Title: MAVS, Mitochondrial antiviral signaling protein in Bos taurus [F1MU42]

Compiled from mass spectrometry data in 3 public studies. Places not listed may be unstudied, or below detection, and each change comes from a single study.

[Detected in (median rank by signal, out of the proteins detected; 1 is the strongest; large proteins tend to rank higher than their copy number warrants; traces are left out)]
- testis  no. 2000 of 4400 (1 study)
- MDBK cells  no. 2200 of 3100 (1 study)
- kidney  no. 3100 of 5200 (1 study)